**Sus scrofa MYOZ3 – Myozenin 3**

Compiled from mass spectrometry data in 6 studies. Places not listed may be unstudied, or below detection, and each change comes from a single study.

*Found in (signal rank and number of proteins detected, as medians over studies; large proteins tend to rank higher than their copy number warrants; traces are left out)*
skeletal muscle | rank 80 of 780 (1 study)
skeletal muscle | rank 140 of 1900 (2 studies, 120 to 170)
longissimus dorsi muscle | rank 500 of 5100 (1 study)
fermented sausage (Sus scrofa with Lactococcus lactis) | rank 580 of 1900 (1 study)

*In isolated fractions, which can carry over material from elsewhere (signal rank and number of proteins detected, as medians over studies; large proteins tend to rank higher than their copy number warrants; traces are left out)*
meat exudate, peptides below 10 kDa | rank 13 of 99 (1 study)

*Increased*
6 months vs 0 months old, large-body Lijiang pigs [longissimus dorsi muscle of large-body Lijiang pigs]: 13-fold (n=3)
6 months vs 0 months old, small-body Lijiang pigs [longissimus dorsi muscle of small-body Lijiang pigs]: 6-fold (n=3)

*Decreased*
storage at -2 C for 25 days vs fresh [exudate from pork longissimus lumborum muscle, peptides below 10 kDa]: 26-fold (n=3)
storage at 4 C for 15 days vs fresh [exudate from pork longissimus lumborum muscle, peptides below 10 kDa]: 27-fold (n=3)
Duchenne muscular dystrophy model (DMD exon 52 deletion) vs wild type [skeletal muscle (tibialis cranialis) of 3.5-month-old pigs]: 3.1-fold (n=3)